# Gly-Ile-Lys

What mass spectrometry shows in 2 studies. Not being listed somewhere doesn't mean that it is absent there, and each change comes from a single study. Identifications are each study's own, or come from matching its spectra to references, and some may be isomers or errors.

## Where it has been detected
  jejunum lumen (Homo sapiens): 1 study
  cecal contents (Mus musculus): 1 study
  cecal contents (Mus musculus with Eggerthella lenta): 1 study
  large intestine contents (Mus musculus): 1 study
  large intestine contents (Mus musculus with Eggerthella lenta): 1 study
  small intestine contents (Mus musculus): 1 study
  small intestine contents (Mus musculus with Eggerthella lenta): 1 study